Sec7 domain containing protein, expressed (LOC_Os03g14260) in Oryza sativa

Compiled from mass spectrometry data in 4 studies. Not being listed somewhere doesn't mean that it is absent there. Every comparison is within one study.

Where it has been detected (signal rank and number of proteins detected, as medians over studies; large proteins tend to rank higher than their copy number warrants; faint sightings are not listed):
* leaf (Oryza sativa with Magnaporthe oryzae) | no. 1200 of 2300 (1 study)
* anther | no. 1200 of 2000 (1 study)
* leaf | no. 3600 of 6600 (2 studies, 1300 to 5900)

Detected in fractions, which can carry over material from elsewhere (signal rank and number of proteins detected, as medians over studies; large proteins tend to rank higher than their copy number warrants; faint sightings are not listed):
* leaf sheath, plasma membrane | no. 260 of 1900 (1 study)